Title: HOXA3 – Homeobox protein Hox-A3, Homo sapiens

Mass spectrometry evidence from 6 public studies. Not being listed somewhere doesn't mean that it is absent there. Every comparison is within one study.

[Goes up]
- 5 uM brequinar (24 h) vs DMSO [human PaTu-8902 pancreatic cancer cells]: 1.4-fold (n=3)

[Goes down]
- A. baumannii outer membrane vesicles (100 μg/ml, 3 h) vs PBS [human A549 lung epithelial cells]: 1.9-fold (n=5)

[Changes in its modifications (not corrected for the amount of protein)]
- S148 phosphorylation (O43365): 10% serum (10 min) vs untreated [human HaCaT cells]: 11-fold higher (n=4)
- S148 phosphorylation (O43365): Salmonella infection (30 min) vs uninfected [human HCT116 cells]: 1.7-fold higher (n=3)
- S148 phosphorylation (O43365): Salmonella infection (2 h) vs uninfected [human HCT116 cells]: 1.6-fold higher (n=3)
- S148 phosphorylation (O43365): cisplatin for 24 h vs untreated, V5-CT45 cells [human OVCAR5 ovarian cancer cells]: 1.8-fold higher (n=4)
- S148 phosphorylation (O43365): LB-100 (4 µM, 12 h) vs untreated [human SW-480 colorectal adenocarcinoma cells]: 1.6-fold lower (n=4)
- S259 phosphorylation (O43365): cisplatin for 24 h vs untreated, V5-CT45 cells [human OVCAR5 ovarian cancer cells]: 2.1-fold higher (n=4)
- S263 phosphorylation (O43365): 10% serum (10 min) vs untreated [human HaCaT cells]: 39-fold lower (n=4)